I79_019291 – AP-2 complex subunit alpha, Cricetulus griseus [G3I710]

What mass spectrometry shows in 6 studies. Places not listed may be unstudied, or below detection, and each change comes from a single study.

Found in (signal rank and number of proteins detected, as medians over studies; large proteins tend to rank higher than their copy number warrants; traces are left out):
* CHO-K1GS cells [#360 of 4700 (1 study)]
* CHO-K1 cells [#480 of 4400 (3 studies, 130 to 1100)]
* V79 cells [#760 of 2200 (1 study)]
* CHO cells [#750 of 1100 (1 study)]

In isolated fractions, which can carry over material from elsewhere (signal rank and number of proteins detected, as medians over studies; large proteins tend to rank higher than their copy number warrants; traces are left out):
* CHO cells, subcellular fractions pooled [#460 of 4600 (1 study)]